## Lipid composition of mouse C2C12 myoblasts (positive-ion lipidomics)

C2C12 mouse myoblasts, a standard model of skeletal muscle precursor cells, were grown in serum-containing medium and collected as untreated controls at several times over a day. Lipids were extracted and profiled by reversed-phase LC-MS/MS in positive ion mode, which detects phosphatidylcholines, sphingomyelins, glycerides and cholesteryl esters efficiently.

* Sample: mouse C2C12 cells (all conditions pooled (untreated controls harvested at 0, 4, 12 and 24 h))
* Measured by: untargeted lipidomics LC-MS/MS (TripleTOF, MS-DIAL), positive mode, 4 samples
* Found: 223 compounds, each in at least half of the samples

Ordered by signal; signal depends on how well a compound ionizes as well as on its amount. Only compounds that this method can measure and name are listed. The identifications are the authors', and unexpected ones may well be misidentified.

| rank | name |
| --- | --- |
| 1 | PC 16:0_18:1 |
| 2 | PC 16:0_16:1 |
| 3 | PC 16:1_18:1 |
| 4 | PC O-34:1 |
| 5 | PC 16:0_16:0 |
| 6 | PC 16:1_16:1 |
| 7 | SM 18:1;O2/16:0 |
| 8 | PC 18:1_18:1 |
| 9 | LPC 16:0 |
| 10 | PC 36:1 |
| 11 | PC O-32:1 |
| 12 | PC 18:0_18:1 |
| 13 | PC 14:0_16:1 |
| 14 | PE 18:0_20:4 |
| 15 | PC O-32:0 |
| 16 | PC 38:4 |
| 17 | PC O-36:4 |
| 18 | PC 33:1 |
| 19 | CE 18:1 |
| 20 | PC 18:1_18:2 |
| 21 | LPC 18:1 |
| 22 | LPC 18:0 |
| 23 | PE 38:5 |
| 24 | DG O-16:0/18:1 |
| 25 | PC O-38:5 |
| 26 | SM 18:2;O2/16:0 |
| 27 | PI 38:4 |
| 28 | PC 34:0 |
| 29 | PC 16:0_22:5 |
| 30 | PC 16:0_20:5 |
| 31 | PC O-36:2 |
| 32 | PC O-38:6 |
| 33 | PC 34:3 |
| 34 | SM 34:1;O2 |
| 35 | PE 40:6 |
| 36 | PC O-34:4 |
| 37 | PC O-36:5 |
| 38 | PE 18:1_20:4 |
| 39 | HexCer 18:1;O2/16:0 |
| 40 | PC O-34:2 |
| 41 | PI 38:5 |
| 42 | PC 16:0_20:4 |
| 43 | PC O-30:0 |
| 44 | PE 40:5 |
| 45 | PE 18:1_18:1 |
| 46 | PC 17:1_18:1 |
| 47 | PC 31:1 |
| 48 | TG 16:0_16:1_18:1 |
| 49 | PS 36:1 |
| 50 | PC 38:3 |
| 51 | PE 18:0_18:1 |
| 52 | PC 18:1_20:5 |
| 53 | DG 16:0_18:1 |
| 54 | PC 40:6 |
| 55 | PC 18:0_20:5 |
| 56 | CE 18:2 |
| 57 | PS 34:1 |
| 58 | PS 40:5 |
| 59 | PE P-16:0/22:5 |
| 60 | PC 38:5 |
| 61 | DG O-18:0_16:0 |
| 62 | TG 16:0_16:0_18:1 |
| 63 | CE 20:4 |
| 64 | PE 36:4 |
| 65 | TG 16:0_18:1_18:1 |
| 66 | PC 28:0 |
| 67 | PC 35:1 |
| 68 | CE 16:1 |
| 69 | DG O-18:0_18:1 |
| 70 | DG 14:0_18:1 |
| 71 | PE 16:0_18:1 |
| 72 | SM 34:2;O2 |
| 73 | TG 14:0_16:0_18:1 |
| 74 | PC O-36:1 |
| 75 | Cer 18:1;O2/24:0 |
| 76 | PE 38:3 |
| 77 | PC 31:0 |
| 78 | PE 40:7 |
| 79 | PI 38:3 |
| 80 | PS 40:6 |
| 81 | DG O-16:0_16:0 |
| 82 | DG 18:0_18:1 |
| 83 | PC 36:5 |
| 84 | CE 20:5 |
| 85 | PC 40:5 |
| 86 | PC 16:0_22:6 |
| 87 | PC 33:2 |
| 88 | PE P-16:0/18:1 |
| 89 | PE P-18:1/22:5 |
| 90 | SM 18:1;O2/24:0 |
| 91 | PC 38:2 |
| 92 | PE 38:4 |
| 93 | PC 36:4 |
| 94 | PE P-18:1/22:6 |
| 95 | Cer 18:1;O2/16:0 |
| 96 | PI 36:4 |
| 97 | HexCer 18:1;O2/24:1 |
| 98 | DG O-18:1_18:1 |
| 99 | CE 22:6 |
| 100 | PE P-16:0/20:4 |
| 101 | PC 40:7 |
| 102 | PE P-18:0/22:6 |
| 103 | HexCer 18:1;O2/22:0 |
| 104 | SM 18:1;O2/24:1 |
| 105 | PE 16:1_18:1 |
| 106 | LPC 16:1 |
| 107 | SM 33:1;O2 |
| 108 | LPC O-16:0 |
| 109 | PI 36:2 |
| 110 | PS 36:2 |
| 111 | CE 18:3 |
| 112 | PE P-18:0/22:5 |
| 113 | LPE 18:0 |
| 114 | PE P-18:1/18:1 |
| 115 | SM 42:1;O2 |
| 116 | PG 16:0_18:1 |
| 117 | PE P-18:1/20:5 |
| 118 | PC 36:6 |
| 119 | SM 42:3;O2 |
| 120 | PS 38:5 |
| 121 | PC O-40:7 |
| 122 | TG 14:0_16:0_18:0 |
| 123 | DG 18:1_18:1 |
| 124 | TG 14:0_16:1_18:1 |
| 125 | PC 37:2 |
| 126 | PC 40:1 |
| 127 | PI 36:3 |
| 128 | PC O-40:6 |
| 129 | DG 16:1_18:1 |
| 130 | TG 16:0_18:1_18:2 |
| 131 | LPE 18:1 |
| 132 | PC 42:2 |
| 133 | PC O-40:1 |
| 134 | PC 42:1 |
| 135 | PC O-30:1 |
| 136 | TG 16:1_18:1_18:1 |
| 137 | PC O-38:1 |
| 138 | PE P-18:0/20:4 |
| 139 | PC O-38:8 |
| 140 | DG 14:0_16:0 |
| 141 | TG O-18:1_16:0_18:1 |
| 142 | PE 16:0_16:1 |
| 143 | PC O-40:9 |
| 144 | DG O-18:1/14:0 |
| 145 | PE 36:5 |
| 146 | PC 32:3 |
| 147 | GM3 18:1;O2/16:0 |
| 148 | LPE O-16:1 |
| 149 | CE 16:0 |
| 150 | LPE 22:6 |
| 151 | PS 38:4 |
| 152 | PC O-40:2 |
| 153 | TG 16:0_18:0_18:1 |
| 154 | PE P-18:0/20:5 |
| 155 | TG 14:0_16:0_16:1 |
| 156 | LPC 17:0 |
| 157 | PC O-32:2 |
| 158 | LPC O-18:1 |
| 159 | DG O-16:0/22:1 |
| 160 | LPC 28:0 |
| 161 | PC 44:2 |
| 162 | PI 38:6 |
| 163 | PI 34:1 |
| 164 | PS 38:3 |
| 165 | SM 32:1;O2 |
| 166 | Hex2Cer 18:1;O2/16:0 |
| 167 | BMP 18:1_18:1 |
| 168 | DG O-16:0/20:0 |
| 169 | TG 16:1_16:1_18:1 |
| 170 | CE 17:1 |
| 171 | PE P-16:0/22:4 |
| 172 | SM 34:0;O2 |
| 173 | HexCer 18:2;O2/16:0 |
| 174 | PC 38:6 |
| 175 | PS 34:2 |
| 176 | TG 16:0_18:1_20:2 |
| 177 | LPC 14:0 |
| 178 | PI 34:2 |
| 179 | PC 29:0 |
| 180 | PE P-16:0/20:3 |
| 181 | LPE 22:5 |
| 182 | PI 36:5 |
| 183 | SM 42:2;O2 |
| 184 | CE 20:3 |
| 185 | PE P-18:0/18:1 |
| 186 | PE 40:1 |
| 187 | PC O-38:3 |
| 188 | PC 38:1 |
| 189 | HexCer 18:0;O2/16:0 |
| 190 | SM 40:1;O2 |
| 191 | TG O-18:1_16:0_16:0 |
| 192 | PI 40:5 |
| 193 | DG 14:0_16:1 |
| 194 | PI 37:3 |
| 195 | LPE 20:4 |
| 196 | PC O-36:0 |
| 197 | PE 36:6 |
| 198 | PE P-16:0/16:1 |
| 199 | PE 42:2 |
| 200 | TG O-16:1_16:0_18:1 |
| 201 | DG 18:1_20:1 |
| 202 | DG O-16:0/14:0 |
| 203 | TG O-18:1_14:0_18:1 |
| 204 | PE P-16:0/22:1 |
| 205 | LPE O-18:1 |
| 206 | TG O-18:1_14:0_16:0 |
| 207 | TG 14:0_16:0_16:0 |
| 208 | PC 34:5 |
| 209 | PE 34:2 |
| 210 | PC O-42:2 |
| 211 | HexCer 18:1;O2/14:0 |
| 212 | PC O-38:0 |
| 213 | Hex2Cer 18:1;O2/24:0 |
| 214 | CAR 16:0 |
| 215 | DG O-16:0/19:1 |
| 216 | LPE O-20:1 |
| 217 | SM 36:1;O2 |
| 218 | LPE 20:5 |
| 219 | LPC 22:5 |
| 220 | DG O-16:0/24:1 |
| 221 | LPC O-18:0 |
| 222 | LPC 20:4 |
| 223 | LPC 22:6 |

Phosphatidylcholines, led by PC 16:0_18:1, PC 16:0_16:1 and PC 16:1_18:1, fill the top of the list, and ether-linked PCs such as PC O-34:1 are abundant. Sphingomyelin with a 16:0 acyl chain and cholesteryl oleate (CE 18:1) also rank high.